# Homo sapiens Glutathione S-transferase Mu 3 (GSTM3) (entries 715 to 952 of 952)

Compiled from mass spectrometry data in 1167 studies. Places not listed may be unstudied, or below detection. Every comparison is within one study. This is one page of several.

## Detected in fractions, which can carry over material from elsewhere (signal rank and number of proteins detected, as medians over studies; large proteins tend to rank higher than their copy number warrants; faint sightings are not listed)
* vascular smooth muscle cells, extracellular vesicles	no. 920 of 3900 (1 study)
* pancreatic ductal adenocarcinoma cells, secretome	no. 840 of 3100 (1 study)
* NGP cells, plasma membrane	no. 1100 of 5500 (1 study)
* angular gyrus, sarkosyl-insoluble fraction	no. 1300 of 7500 (1 study)
* HBEC34-KT cells, culture medium	no. 1200 of 5000 (1 study)
* hippocampus, lysis buffer extract	no. 1100 of 4300 (1 study)
* pancreatic cancer cell lines, cell surface	no. 1000 of 3600 (1 study)
* iPSC-derived cortical neurons, insoluble fraction	no. 960 of 3200 (1 study)
* kidney organoids, extracellular matrix	no. 1000 of 3500 (1 study)
* neuroblastoma xenograft, plasma membrane	no. 1200 of 4200 (1 study)
* SK-N-BE(2)-C cells, plasma membrane	no. 1300 of 4900 (1 study)
* engineered vascular tissue, soluble extract	no. 1600 of 8100 (1 study)
* IMR-90 cells, insoluble fraction	no. 1600 of 7300 (1 study)
* cancer-associated fibroblasts, culture medium	no. 1200 of 4100 (1 study)
* pancreatic cancer cell lines, culture medium	no. 1200 of 4100 (1 study)
* engineered vascular tissue, ECM-enriched extract (guanidine)	no. 1700 of 7800 (1 study)
* NBL-S cells, plasma membrane	no. 1400 of 4800 (1 study)

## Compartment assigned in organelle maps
* cytosol	U2OS cells, NCI-H1568 cells, NCI-H1975 cells, NCI-H2009 cells, NCI-H727 cells, Flp-In 293 cells, HFFF2 cells, SGBS adipocytes, SGBS preadipocytes, iNeurons, CFBE41o- cells, A549 cells
* cytoplasm	MRC-5 cells, fibroblasts

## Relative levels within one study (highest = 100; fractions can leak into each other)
* HCC1419 cells 100, T47D cells 98, CAL-51 cells 55, MDA-MB-157 cells 37, down to BT-20 cells 14
* HCC1937 cells 100, MDA-MB-231 cells 99, HCC2157 cells 63, BT-549 cells 61, down to MDA-MB-453 cells 26
* cortical neurons 100, neural progenitor cells 21, induced pluripotent stem cells 2
* hepatic stellate cells 100, liver sinusoidal endothelial cells 27, hepatocytes 4, Kupffer cells 3
* foreskin fibroblasts 100, embryoid bodies 30, induced pluripotent stem cells 14
* RKO cells 100, induced pluripotent stem cells 30, HT-29 cells 16
* foreskin fibroblasts 100, embryoid bodies 85, embryonic stem cells 44
* foreskin fibroblasts 100, embryoid bodies 70, embryonic stem cells 29
* A-498 cells 100, ACHN cells 69, ECRF24 cells 23
* Kasumi-1 cells 100, THP-1 cells 49, HEL92.1.7 cells 45, SKM-1 cells 26, down to PL-21 cells 1
* SK-MEL-3 cells 100, RPMI-7951 cells 74, G-361 cells 45, A375 cells 22, down to SH-4 cells 1
* BE-13 cells 100, RPMI-8402 cells 99, PEER cells 76, A3 cells 70, down to 380 cells 3
* COR-L24 cells 100, TT cells 31, KYSE-270 cells 29, SU.86.86 cells 10
* foreskin fibroblasts 100
* iPSC-derived endothelial cells 100, HUVEC 38, induced pluripotent stem cells 8
* fractions of trophectoderm stem cells: extracellular vesicles 100, whole 68
* HEK293T cells 100, U2OS cells 67, RPE1 cells 58, HCT116 cells 5
* HuH-1 cells 100, SNU-182 cells 95, PLC/PRF/5 cells 70, Huh7 cells 62, down to HuH-6 cells 1
* MCF7 cells 100, LPS141 cells 43, Jurkat cells 21, NCI-H1975 cells 15, down to BLM cells 1
* PANC-1 cells 100, SW1990 cells 85, MIA PaCa-2 cells 22, Panc 10.05 cells 1
* GAMG cells 100, LNCaP cells 83, HepG2 cells 60, Jurkat cells 58, down to K562 cells 5
* HuH-1 cells 100, SNU-182 cells 94, PLC/PRF/5 cells 70, Huh7 cells 62, down to Huh-6 cells 1
* NCI-H1437 cells culture medium 100, NCI-H23 cells culture medium 26, NCI-H1975 cells culture medium 7
* GIN8 cells membranes 100, astrocytes membranes 89, GIN28 cells membranes 69, GIN31 cells membranes 27
* KURAMOCHI cells 100, OVSAHO cells 46, IGROV1 cells 25, ES-2 cells 21, down to CaOV3 cells 9
* fractions of neural stem cells: cytosol 100, whole 68, nucleus 19
* MOLM-16 cells 100, NOMO-1 cells 46, K562 cells 40
* MDA-MB-231 cells 100, BT-549 cells 64, MCF10A cells 3
* terminal ileum 100, proximal colon 62, distal colon 48
* fractions of MDA-MB-231 cells: small extracellular vesicles 100, motile vesicles 80, blebbisomes 63, large extracellular vesicles 44

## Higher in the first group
* 22Rv1 prostate cancer cells vs benign RWPE-1 cells, both in MEM, in human 22Rv1 prostate cancer cells vs human RWPE-1 benign prostate epithelial cells: 2.9x (n=3)
* riboflavin-deficient vs 1 µM riboflavin medium, 144 h, in human A375 melanoma cells: 1.7x (n=5)
* NS1 G184R vs NS1 G184 virus (dsRNA-binding mutant, F103/M106 background), in human A549 cells: quantified only in dsRBD mutant FM G184R (n=6)
* influenza A virus infection (18 h) vs mock, in human A549 cells: 1.6x (n=3)
* bone marrow (immature) reticulocytes vs circulating reticulocytes, in human bone marrow reticulocytes vs human circulating reticulocytes isolated from peripheral blood: 13x (n=4)
* trastuzumab-resistant vs parental, in human BT-474 breast cancer cells: 2.4x
* BT-549 triple-negative breast cancer cells vs non-tumorigenic MCF-10A cells, in human BT-549 breast cancer cells vs human MCF-10A breast epithelial cells: 21x (n=9)
* SARS-CoV-2 infection (24 h) vs mock, in human Calu-3 cells: 2.4x (n=3)
* day 25 vs day 0 of differentiation, in human cerebral organoids derived from stem cells: 1.5x (n=4)
* day 43 vs day 0 of differentiation, in human cerebral organoids derived from stem cells: 1.7x (n=4)
* day 70 vs day 0 of differentiation, in human cerebral organoids derived from stem cells: 2.3x (n=4)
* day 120 vs day 0 of differentiation, in human cerebral organoids derived from stem cells: 2.8x (n=4)
* subarachnoid hemorrhage vs control, in cerebrospinal fluid from human patients: 1.5x (n=4)
* colorectal cancer vs adenoma, in colorectal carcinoma tissue vs colorectal adenoma tissue: 1.7x (n=30)
* neurons vs neural progenitor cells, in cortical neurons differentiated from human induced pluripotent stem cells vs neural progenitor cells differentiated from human induced pluripotent stem cells: 3.8x (n=6)
* p53 and p62 double knockdown vs control shRNA, in cultured human cancer cells carrying mutant p53 R273H: 1.5x (n=2)
* 14 days of differentiation (PBS) vs undifferentiated, in human neural stem cells differentiated in culture for 14 days vs human neural stem cells in culture: 1.7x (n=3)
* embryoid bodies vs iPSCs, in embryoid bodies differentiated from human hi12 iPSCs vs human hi12 induced pluripotent stem cells: 2.1x (n=3)
* embryoid body differentiation vs undifferentiated stem cells, in embryoid bodies differentiated from human H9 embryonic stem cells vs human H9 embryonic stem cells: 1.9x (n=3)
* embryoid body differentiation vs undifferentiated stem cells, in embryoid bodies differentiated from human HS980 embryonic stem cells vs human HS980 embryonic stem cells: 2.4x (n=3)
* 5 µM FRB44 vs untreated, in patient-derived GNS166 glioma stem cells cultured as adherent neural stem cell cultures: 2.1x (n=4)
* 5 µM FRB56 vs untreated, in patient-derived GNS166 glioma stem cells cultured as adherent neural stem cell cultures: 1.9x (n=4)
* YRDC knockdown vs control knockdown, both in high threonine medium, in human GSC456 glioblastoma stem cells: 1.5x (n=4)
* gefitinib-resistant HCC827/GR vs parental HCC827, in human HCC827 lung adenocarcinoma cells: 1.8x (n=3)
* heat shock vs control, in crude chromatin fraction of human HEK293 cells: 4.6x (n=3)
* heat shock followed by recovery vs control, in crude chromatin fraction of human HEK293 cells: 3.8x (n=3)
* cysteine-free medium vs complete medium (24 h), in human HEK293T cells: 1.6x (n=4)
* MG132 vs DMSO in cysteine-free medium, in human HEK293T cells: 1.9x (n=4)
* MLN4924 vs DMSO in cysteine-free medium, in human HEK293T cells: 1.7x (n=4)
* miR-940 overexpression vs control pre-miR transfection, in human HT-1080 fibrosarcoma cells: 1.5x (n=4)
* PSTK knockout vs wild type, in human HT-1080 cells: 4.1x (n=5)
* PSTK knockout vs wild type, both treated with BSO, in human HT-1080 cells: 4.1x (n=5)
* ionizing radiation-induced senescence vs proliferating cells, in human hTERT RPE-1 retinal pigment epithelial cells: 2.6x (n=4)
* day 7 vs day 0 of differentiation, in human imBMEP-A immortalized bone marrow erythroid progenitor cells: 1.8x (n=8)
* PHLDA1 silencing vs control shRNA, in human IMR-32 neuroblastoma cells stably transduced with shRNA lentivirus: 1.8x (n=5)
* replicative senescent vs proliferative, both ATP-supplemented, in NP-40-soluble fraction of human IMR90 lung fibroblasts: 1.5x (n=4)
* Inflachromene (5 days) vs untreated, in proliferative early-passage human IMR90 lung fibroblasts: 2.1x (n=3)
* serum starvation (0.01% FBS, 1 day) vs complete medium, in proliferative early-passage human IMR90 lung fibroblasts: 2.1x (n=3)
* induced hepatocytes vs iPSCs, both control, in induced hepatocytes differentiated from human iPSCs in culture vs human induced pluripotent stem cells: quantified only in iHep control (n=5)
* Ngn2-induced neurons (18 days) vs hiPSCs, in human hiPSC-derived Ngn2-induced neurons vs human hiPSCs: 94x (n=2)
* day 1 vs day 0 of neuronal differentiation, in H9 human embryonic stem cells differentiating into induced neurons by NGN2 induction: 1.6x (n=2)
* day 2 vs day 0 of neuronal differentiation, in H9 human embryonic stem cells differentiating into induced neurons by NGN2 induction: 3x (n=2)
* day 4 vs day 0 of neuronal differentiation, in H9 human embryonic stem cells differentiating into induced neurons by NGN2 induction: 3.9x (n=2)
* day 6 vs day 0 of neuronal differentiation, in H9 human embryonic stem cells differentiating into induced neurons by NGN2 induction: 6.7x (n=2); this study has 4 more such comparisons
* 9 days of differentiation vs undifferentiated iPSCs, in human iPSC-derived NGN2-induced glial-free excitatory neurons (igNeurons) differentiated from iPSCs: 32x (n=3)
* day 21 vs day 15 of differentiation, in human iPSC-derived NGN2-induced glial-free excitatory neurons (igNeurons) differentiated from iPSCs: 1.9x (n=3)
* day 40 neurons vs undifferentiated iPSCs, in human iPSC-derived NGN2-induced glial-free excitatory neurons (igNeurons) differentiated from iPSCs: 120x (n=3)
* day 7 of neuronal induction vs undifferentiated iPSCs, in human iPSC-derived cells carrying doxycycline-inducible NGN2, cultured feeder-free: 7.5x (n=3)
* day 14 of neuronal induction vs undifferentiated iPSCs, in human iPSC-derived cells carrying doxycycline-inducible NGN2, cultured feeder-free: 25x (n=3)
* day 60 vs day 5 of maturation, wild type, in human iPSC-derived cardiomyocytes: 47x (n=3)
* day 60 vs day 5 of maturation, cTnC D65A mutant, in human iPSC-derived cardiomyocytes: 13x (n=3)
* iPSC-derived endothelial cells (day 21) vs undifferentiated iPSCs, in human iPSC-derived endothelial cells vs human induced pluripotent stem cells: 13x (n=3)
* day 17 of differentiation vs day 0, in human induced pluripotent stem cells differentiated into keratinocytes in culture: 4.3x (n=5)
* passage 0 vs day 17 of differentiation, in human induced pluripotent stem cells differentiated into keratinocytes in culture: 3.1x (n=5)
* day 3 of neuronal differentiation vs undifferentiated iPSCs, in human KOLF2.1J iPSCs differentiated into neurons in culture: 2x (n=5)
* day 7 of neuronal differentiation vs undifferentiated iPSCs, in human KOLF2.1J iPSCs differentiated into neurons in culture: 3.6x (n=5)
* day 10 of neuronal differentiation vs undifferentiated iPSCs, in human KOLF2.1J iPSCs differentiated into neurons in culture: 6.7x (n=5)
* day 14 of neuronal differentiation vs undifferentiated iPSCs, in human KOLF2.1J iPSCs differentiated into neurons in culture: 11x (n=5); this study has 2 more such comparisons
* day 17 of differentiation vs day 0 iPSCs, in human Ff-I01 iPSCs differentiated into hepatocyte-like cells in 2D culture: 1.9x (n=2)
* day 21 of differentiation vs day 0 iPSCs, in human Ff-I01 iPSCs differentiated into hepatocyte-like cells in 2D culture: 7.4x (n=3)
* chronic BRAF-inhibitor resistant vs parental, both DMSO-treated, in human K029A melanoma cells: 5.7x (n=3)
* imatinib-resistant ImR vs parental K562, both drug-free, in human K562 chronic myeloid leukemia cells and their imatinib-resistant derivative ImR: 1.9x (n=4)
* LIN28A overexpression vs empty vector, in human K562 cells stably transduced with a lentiviral vector: 1.5x (n=3)
* severe alcohol-related hepatitis vs healthy liver, in RIPA-soluble protein fraction of human liver tissue: 2x (n=11)
* LNCaP prostate cancer cells vs benign RWPE-1 cells, both in MEM, in human LNCaP prostate cancer cells vs human RWPE-1 benign prostate epithelial cells: 16x (n=3)
* day 15 of differentiation vs day 0, wild type, in human LUHMES cells differentiated towards neurons in culture: 2.5x (n=3)
* CL1-5 cell line vs CL1-0 cell line, in membrane proteins from human lung adenocarcinoma cell lines: quantified only in CL1-5 (n=3)
* miR-200c knockout vs wild type, both treated with 5 µM doxorubicin for 6 h, in human MCF7 breast cancer cells: 2.8x (n=3)
* palbociclib (7 days) vs DMSO, in serum-containing medium, in human MDA-MB-231 breast cancer cells: 1.9x (n=2)
* palbociclib (7 days) vs DMSO, serum-free medium for the last 24 h, in human MDA-MB-231 breast cancer cells: 1.9x (n=3)
* MDA-MB-231 triple-negative breast cancer cells vs non-tumorigenic MCF-10A cells, in human MDA-MB-231 breast cancer cells vs human MCF-10A breast epithelial cells: 33x (n=9)
* differentiation medium vs proliferation medium, in immortalized human skeletal muscle cells (7304.1 line) in differentiation medium vs immortalized human skeletal muscle cells (7304.1 line) in proliferation medium: 1.5x (n=3)
* day 10 vs day 1 of differentiation, with IGF1, in primary human myotubes differentiated in culture from skeletal muscle myoblasts in serum-free medium: 1.6x (n=4)
* neural progenitor cells vs pluripotent stem cells, in neural progenitor cells differentiated from human induced pluripotent stem cells vs human induced pluripotent stem cells: 9.9x (n=6)
* day 21 neural stem cells vs day 0 iPSCs, in 3D neural stem cell spheroids derived from human SBAD2 iPSCs by neural induction vs human SBAD2 induced pluripotent stem cells: quantified only in D21 control (n=5)
* radioresistant OE33R vs parental radiosensitive OE33P, in human OE33 oesophageal adenocarcinoma cells: 3.3x (n=4)
* RMC-7977 (24 h) vs DMSO, in human PANC-1 pancreatic cancer cells: 1.6x (n=3)
* RMC-7977 (168 h) vs DMSO, in human PANC-1 pancreatic cancer cells: 3.7x (n=3)
* day 59 duct-like organoids vs day 13 pancreatic progenitors, in pancreatic cells differentiated in vitro from human embryonic stem cell line HUES8: 3.1x (n=3)
* PC3 prostate cancer cells vs benign RWPE-1 cells, both in MEM, in human PC3 prostate cancer cells vs human RWPE-1 benign prostate epithelial cells: 8.1x (n=3)
* day 3 vs day 0 of neuronal induction, 2D culture, in human ReNcell neural stem cells differentiated into neurons: 1.8x (n=2)
* day 8 vs day 0 of neuronal induction, 2D culture, in human ReNcell neural stem cells differentiated into neurons: 2.8x (n=2)
* day 18 vs day 0 of neuronal induction, 2D culture, in human ReNcell neural stem cells differentiated into neurons: 3.4x (n=2)
* day 3 vs day 0 of neuronal induction, 3D culture, in human ReNcell neural stem cells differentiated into neurons: 1.6x (n=2); this study has 2 more such comparisons
* palbociclib 6 days vs 2 days, in human RPE1 cells arrested in G1 with palbociclib: 1.3x (n=3)
* palbociclib alone (enlarged) vs palbociclib plus Torin1 for 6 days, in human RPE1 cells arrested in G1 with palbociclib: 2.2x (n=3)
* KSFM vs MEM culture medium in RWPE-1 cells, in human RWPE-1 benign prostate epithelial cells: 1.6x (n=3)
* heterozygous USP7 knockout vs wild type, differentiated, in human SH-SY5Y neuroblastoma cells: 1.7x (n=3)
* 500 nM decitabine vs untreated, in human SKOV3-IP1 ovarian cancer cells: 2.2x (n=3)
* synovial sarcoma vs undifferentiated pleomorphic sarcoma, in formalin-fixed paraffin-embedded soft tissue sarcoma tumours from patients: 1.8x (n=8)
* 8 days vs 0 min of differentiation, in human pluripotent stem cells differentiating into cerebral organoids: 3.5x (n=4)
* postoperative leakage vs no leakage, day 1 after surgery, in postoperative abdominal drain fluid from patients after pancreatic surgery: 1.6x (n=14)
* semantic dementia vs non-demented controls, in laser-microdissected grey matter of temporal cortex from human post-mortem brain: 2.1x (n=22)
* 40 nM bis-HTE-dd-cGAMP for 18 h vs untreated, in human THP-1 monocytic cells: 1.9x (n=4)
* 2% DMSO vs N2B27 medium without DMSO, in human naive pluripotent stem cells differentiated in 2D culture toward trophectoderm: 2.9x
* temozolomide for 13 days vs untreated, in human U251 glioblastoma cells under continuous temozolomide treatment: 1.6x (n=5)
* MS chronic inactive lesion vs control white matter, in laser-microdissected formalin-fixed post-mortem human brain tissue: 4.7x (n=3)

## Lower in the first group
* dBET6-resistant vs parental, in human A1847 ovarian cancer cells: 2.6x (n=4)
* thalidomide-degrader-resistant vs parental, in human A1847 ovarian cancer cells: 2.3x (n=4)
* about 31-33 weeks vs about 26 weeks of gestation, in albumin-depleted amniotic fluid from pregnant women: 1.4x (n=7)
* Crohn's disease affected area vs control, in ascending colon biopsies from pediatric patients: 1.9x (n=32)
* ulcerative colitis affected area vs control, in ascending colon biopsies from pediatric patients: 1.9x (n=30)
* primary colorectal cancer tumour vs normal colon tissue, in formalin-fixed paraffin-embedded tissue from colorectal cancer patients: 2.8x (n=16)
* colorectal cancer tumor vs adjacent normal tissue, in colon tissue from colorectal cancer patients: 1.9x (n=45)
* differentiated cells vs stem cells, in differentiated epithelial cells of human colon organoids grown in vitro vs stem cells of human colon organoids grown in vitro: 1.5x (n=3)
* colorectal adenocarcinoma vs matched benign colonic mucosa, in colorectal adenocarcinoma tissue of colorectal cancer patients vs colonic mucosa of colorectal cancer patients: 2.3x (n=15)
* late basophilic stage vs proerythroblast/early basophilic stage, in FACS-sorted erythroid cells from in vitro differentiation of human CD34+ hematopoietic stem and progenitor cells: 1.7x (n=4)
* neoplastic parenchyma vs histologically healthy acinar parenchyma, in microdissected parenchymal regions of pancreas from pancreatic ductal adenocarcinoma patients: 2.2x (n=9)
* cerebral amyloid angiopathy vs non-demented controls (Braak 0-3), in frontal cortex tissue homogenates from human donors: 1.5x (n=5)
* cPDS vs untreated, in human HEK293T cells: 1.7x (n=5)
* day 11 vs day 7 of culture, in human hematopoietic stem cells cultured ex vivo: 6.2x (n=4)
* MG132 (from 2 h after infection) vs no MG132, in vaccinia virus infection at 12 h, in human HFFF-TERT fibroblasts: 1.3x (n=3)
* iPSC 201B7 vs parental dermal fibroblasts, in human induced pluripotent stem cells 201B7 vs human dermal fibroblasts HDF1388 in culture: 30x (n=3)
* aneurysm tissue without thrombus vs control aorta, in infrarenal abdominal aorta tissue from human adults: 2.8x (n=5)
* lesional vs non-lesional skin of psoriasis patients, in laser-microdissected inner epidermis (excluding stratum corneum) of human skin biopsies: 1.7x (n=8)
* lesional psoriasis skin vs healthy control skin, in laser-microdissected inner epidermis (excluding stratum corneum) of human skin biopsies: 2x (n=8)
* day 7 of differentiation vs day 0 iPSCs, in human Ff-I01 iPSCs differentiated into hepatocyte-like cells in 2D culture: 1.9x (n=3)
* day 9 of differentiation vs day 0 iPSCs, in human Ff-I01 iPSCs differentiated into hepatocyte-like cells in 2D culture: 1.9x (n=3)
* day 11 of differentiation vs day 0 iPSCs, in human Ff-I01 iPSCs differentiated into hepatocyte-like cells in 2D culture: 1.6x (n=3)
* chromophobe renal cell carcinoma tumour vs adjacent healthy kidney tissue, in adjacent non-tumour kidney tissue from patients with chromophobe renal cell carcinoma: 49x (n=10)
* diabetic kidney disease vs non-diseased kidney, in formalin-fixed paraffin-embedded kidney explant tissue from humans: 2.1x (n=5)
* liver metastasis vs normal adjacent colon mucosa, in liver tissue of patients with metastatic colorectal cancer vs colon tissue of patients with metastatic colorectal cancer: 3.1x (n=4)
* lung adenocarcinoma vs matched adjacent normal lung, in surgically resected lung tissue from lung adenocarcinoma patients: 3x (n=22)
* FGF2 (24 h) vs control, in human MCF-7 breast cancer cells: 1.5x (n=3)
* co-culture with neural progenitor cells vs spheroids alone, in human MCF-7 breast cancer cells FACS-sorted from 3D spheroids: 1.7x (n=4)
* human plasma-like medium vs conventional DMEM, both in 2D culture, in human MCF-7 breast cancer cells: 1.5x (n=4)
* long-term estrogen-deprived (LTED) vs parental, both serum-starved and unstimulated, in human MCF7 breast cancer cells: 1.6x (n=3)
* radioresistant vs parental (radiosensitive), in human MDA-MB-231 triple-negative breast cancer cells: 1.8x (n=3)
* JPH203 vs untreated, in human MIA PaCa-2 pancreatic cancer cells: 1.3x (n=3)
* PMA vs untreated, in human MO3.13 oligodendroglial cell line: 1.6x (n=3)
* pancreatic ductal adenocarcinoma vs normal, in formalin-fixed paraffin-embedded pancreas tissue from people: 3x (n=9)
* differentiated vs undifferentiated, wild type, in human SH-SY5Y neuroblastoma cells: 1.7x (n=3)
* lapatinib plus human serum vs lapatinib alone, in human SK-BR-3 breast cancer cells: 1.5x (n=2)
* 7 days after wounding vs 1 day after wounding, in full-thickness skin biopsies from leg wounds of healthy older adults: 1.7x (n=14)
* TNF plus cycloheximide (24 h) vs before treatment, in culture supernatant of human THP-1 cells: 2.9x (n=4)
* PMA-differentiated M0 macrophages vs undifferentiated THP-1 monocytes, in PMA-differentiated human THP-1 macrophages vs human THP-1 cells: 1.7x (n=3)
* TBXT-inhibiting DARPin D4 vs control DARPin E3_5, both with non-targeting sgRNA, in human UM-Chor1 chordoma cells expressing Cas9: 2.9x (n=3)
* TBXT-inhibiting DARPin D4 vs control DARPin E3_5, both with IGFBP3 knockout, in human UM-Chor1 chordoma cells expressing Cas9: 2.2x (n=3)
* CKD stage 3 vs healthy controls, in urine of adult people: 5x (n=6)
* CKD stage 5 vs healthy controls, in urine of adult people: 4.4x (n=6)
* CKD stage 5 vs CKD stage 1, in urine of adult people: 2.6x (n=9)

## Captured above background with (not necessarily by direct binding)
* APEX-KCNK3 pull-down vs YFP or empty-vector control, in streptavidin pull-downs of biotinylated proteins from human cells expressing APEX constructs: quantified only in APEX-KCNK3 (n=3)
* alkyne probe ABP865 pull-down vs DMSO, in streptavidin pull-downs of probe-labelled HEK293 cell lysate: quantified only in Probe ABP865 (n=3)
* HA-CCDC127 pull-down vs mock, both in FAM136A knockout cells, in anti-HA immunoprecipitates from human HEK293 Flp-In T-REx FAM136A knockout cells grown on glucose: quantified only in HA-CCDC127 (n=4)
* GlcNAz labeling vs no GlcNAz, in GlcNAz click-chemistry pull-downs from human HEK293T cells: 6.4x (n=3)
* ARL6IP1-FAM134B heterodimer (V1-ARL6IP1/V2-FAM134B) pull-down vs Venus control, in GFP-Trap pull-downs from human HEK293T cells transiently expressing split-Venus constructs: 2x (n=3)
* SFB-FAM134B pull-down vs SFB-empty pull-down, both with non-targeting siRNA, in pull-downs of SFB-tagged proteins from human HEK293T cells: 3.4x (n=3)
* AIFM1-HA pull-down vs mock, in anti-HA pull-downs from human HEK293T AIFM1 knockout cells: quantified only in AIFM1-HA (n=4)
* poly(I:C) vs poly(C), in nucleic acid affinity pull-downs from lysates of human THP-1 cells: 2.2x (n=4)
* NS2A BioID vs negative control, in BioID proximity-labelled proteins from human T-REx HEK293 cells: 6.7x (n=3)

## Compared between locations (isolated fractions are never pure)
* primary adipocytes vs stromal vascular fraction, in Homo sapiens: 2.1x higher (n=7)
* density fraction 4 (endo-lysosomal-enriched EVs) vs fraction 1 (plasma membrane-enriched EVs), in extracellular vesicles isolated by density gradient from postmortem brain tissue of individuals with Alzheimer's disease: 1.5x higher (n=8)
* density fraction 8 vs fraction 1, in extracellular vesicles isolated by density gradient from postmortem brain tissue of individuals with Alzheimer's disease: 2.9x higher (n=5)
* nucleus vs cytosol, resting cells, in Homo sapiens CD4+ T cells: 6.1x lower (n=3)
* membrane/organelle fraction vs cytosol, resting cells, in Homo sapiens CD4+ T cells: 4.7x lower (n=3)
* isolated cerebral vessels vs bulk cortical tissue, in cortical brain tissue of healthy adult humans: 2.3x lower (n=4)
* embryonic stem cells vs foreskin fibroblasts, in Homo sapiens: quantified only in Fibroblasts (n=3)
* epithelium overlying fibroblastic foci vs IPF alveoli, in laser-capture microdissected formalin-fixed lung tissue from humans: 1.6x lower (n=11)
* FOXJ1-positive vs FOXJ1-negative epithelium, in laser-microdissected epithelial cells from human fallopian tube lesions and high-grade serous carcinoma: 1.5x lower (n=25)
* fibroblastic foci vs IPF alveoli, in laser-capture microdissected formalin-fixed lung tissue from humans: 2.2x higher (n=12)
* fibroblasts vs iPSCs, in Homo sapiens: 7.3x higher (n=3)
* foreskin fibroblasts vs H9 embryonic stem cells, in Homo sapiens: 2.3x higher (n=3)
* foreskin fibroblasts vs HS980 embryonic stem cells, in Homo sapiens: 3.4x higher (n=3)
* nuclear vs cytoplasmic fraction, mock-infected, in Homo sapiens foreskin fibroblasts: 13x lower (n=3)
* immortalized HCMEC/D3 cells vs primary HBMVEC, in Homo sapiens: 5.4x lower (n=3)
* HCT116 vs HCT15 cells, both with BSA vehicle, in Homo sapiens: quantified only in HCT15 BSA (n=6)
* nuclear fraction vs cytoplasmic fraction, in Homo sapiens HEK293F cells: 15x lower (n=4)
* microsomes vs cell lysate, in human HEK293T cells expressing cleavable epitope-tagged REEP5: 1.4x lower (n=3)
* hepatic stellate cells vs hepatocytes, in Homo sapiens: 14x higher (n=3)
* HepG2 cells vs PH5CH hepatocytes, in Homo sapiens: 1.6x higher (n=3)
* HLE cells vs PH5CH hepatocytes, in Homo sapiens: 1.6x higher (n=3)
* HUVECs vs iPSCs, in Homo sapiens: 4x higher (n=3)
* hiPS cells vs HEK293 cells, both carrying inducible KRAB-dCas9, in Homo sapiens: 43x lower (n=3)
* KURAMOCHI vs OVSAHO cells, in Homo sapiens: 2.2x higher (n=6)
* KURAMOCHI vs NIHOVCAR3 cells, in Homo sapiens: 5.7x higher (n=6)
* KURAMOCHI vs CAOV3 cells, in Homo sapiens: 11x higher (n=6)
* MCF-7 vs HEK293 cells, in Homo sapiens: 5.8x higher (n=3)
* nucleus vs whole cell input, in human neural stem cells: 3.2x lower (n=4)
* nucleus vs cytosol, in human neural stem cells: 4.7x lower (n=4)
* islets vs exocrine tissue, non-pregnant, in Homo sapiens: 1.7x lower (n=6)
* stroma vs tumor epithelium, in Homo sapiens: 1.9x higher (n=15)
* large EVs vs small EVs, both from non-demented controls, in Homo sapiens prefrontal cortex: 6.6x higher (n=3, technical repeats)
* regulatory T cells vs conventional CD4+ T cells, in Homo sapiens: 1.8x lower (n=3)
* RKO cells vs iPSCs, in Homo sapiens: 3.3x higher (n=3)
* skull vs pelvis, in Homo sapiens: 1.7x higher (n=15)
* skull vs vertebra, in Homo sapiens: 1.9x higher (n=15)
* extracellular vesicles vs whole cell lysate, in Homo sapiens trophectoderm stem cells: 1.6x higher (n=6)
* visceral vs subcutaneous adipose tissue, in Homo sapiens: 2x higher (n=32)
* purified myelin vs white matter homogenate, in Homo sapiens white matter: 2.9x lower (n=2)